Title: Hydroxyacylglutathione hydrolase 2, mitochondrial (At2g31350) in Arabidopsis thaliana

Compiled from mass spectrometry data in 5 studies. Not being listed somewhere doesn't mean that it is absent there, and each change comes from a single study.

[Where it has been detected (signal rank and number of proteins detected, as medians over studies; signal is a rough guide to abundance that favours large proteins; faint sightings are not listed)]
- seedling	#2600 of 6200 (2 studies, 2300 to 2900)
- whole plant	#6000 of 10000 (1 study)
- seed	#5200 of 7800 (1 study)

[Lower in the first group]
- 10 mM KNO3 vs 1 mM KNO3, in Col-0 wild type, in roots of 11-day-old Arabidopsis thaliana seedlings: 1.6-fold (n=4)